# Bicine

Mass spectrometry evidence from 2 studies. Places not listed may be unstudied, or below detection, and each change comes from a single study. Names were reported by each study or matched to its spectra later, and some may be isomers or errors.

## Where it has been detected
cecal contents (Mus musculus with Bacteroides thetaiotaomicron)	1 study
cecal contents (Mus musculus with Clostridium sporogenes)	1 study
urine (Mus musculus with Anaerostipes sp.)	1 study
urine (Mus musculus with Citrobacter portucalensis)	1 study
feces (Mus musculus)	1 study

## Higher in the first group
cecal contents of adult male Swiss Webster mice; conventional microbiota vs germ-free: 1.7-fold (n=3)
feces of adult male Swiss Webster mice; conventional microbiota vs germ-free: 2.2-fold (n=3)